Rhizobium favelukesii uvrA UvrABC system protein A

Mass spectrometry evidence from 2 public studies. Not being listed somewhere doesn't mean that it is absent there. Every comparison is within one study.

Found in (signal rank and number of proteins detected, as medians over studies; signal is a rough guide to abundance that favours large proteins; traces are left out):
  cultured cells	no. 860 of 3300 (1 study)

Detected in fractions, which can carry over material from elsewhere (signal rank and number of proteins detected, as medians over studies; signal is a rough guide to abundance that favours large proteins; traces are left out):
  cultured cells, membranes	no. 110 of 2800 (1 study)
  cultured cells, cytosol	no. 350 of 1800 (1 study)